Protein NrdI (nrdI) in Bacillus subtilis

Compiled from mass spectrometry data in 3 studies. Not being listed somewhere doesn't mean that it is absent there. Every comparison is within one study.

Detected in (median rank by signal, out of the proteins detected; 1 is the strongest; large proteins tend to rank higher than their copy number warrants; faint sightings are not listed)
• cultured cells; #1200 of 1900 (2 studies, 1000 to 1300)

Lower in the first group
• 20 h vs 8 h of biofilm growth — pellicle biofilm of Bacillus subtilis NCIB 3610 — 2.8x (n=3)
• 32 h vs 8 h of biofilm growth — pellicle biofilm of Bacillus subtilis NCIB 3610 — 2.6x (n=3)